# PS 18:0_18:3

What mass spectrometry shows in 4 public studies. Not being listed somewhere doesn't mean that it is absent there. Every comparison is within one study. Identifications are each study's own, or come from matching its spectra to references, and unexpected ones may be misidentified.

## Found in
skeletal muscle (Danio rerio) | 1 study
tongue (Homo sapiens) | 1 study
liver (Mus musculus) | 1 study
bone marrow-derived macrophages (Mus musculus) | 1 study

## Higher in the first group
bone marrow-derived macrophages from mice | LPS plus IFNγ vs untreated | 1.7-fold (n=4)

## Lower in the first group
liver of adult male mice | chronic 10% CCl4 vs olive oil control | 3-fold (n=6)